== Tb927.11.12440, Plus-3 domain/Zinc finger, C3HC4 type (RING finger), putative in Trypanosoma brucei [Tb927.11.12440:mRNA-p1] ==

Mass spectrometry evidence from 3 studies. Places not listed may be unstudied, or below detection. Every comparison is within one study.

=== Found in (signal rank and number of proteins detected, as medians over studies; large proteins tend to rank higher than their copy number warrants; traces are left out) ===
• cultured cells; #2100 of 3900 (2 studies, 1800 to 2500)

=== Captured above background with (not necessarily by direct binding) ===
• eYFP-MVP1 pull-down vs untagged parental control, Triton X-100 high salt [anti-GFP pull-downs from procyclic-form Trypanosoma brucei brucei cells]: 3.5x (n=3)
• eYFP-MVP1 pull-down vs untagged parental control, Triton X-100 low salt [anti-GFP pull-downs from procyclic-form Trypanosoma brucei brucei cells]: 2.9x (n=3)